DG 18:3_22:6

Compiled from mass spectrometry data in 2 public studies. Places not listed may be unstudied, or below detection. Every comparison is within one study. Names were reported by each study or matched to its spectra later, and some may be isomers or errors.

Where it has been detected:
- liver (Mus musculus) — 2 studies

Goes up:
- ethanol binge (5 g/kg, 9 h) vs saline, fat-1 mice on a high-fat diet, in liver of female fat-1 transgenic mice fed a high-fat diet: 2x (n=7)

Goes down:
- hepatocyte-specific Fitm2 knockout vs floxed control, in liver of chow-fed mice: 4.9x (n=5)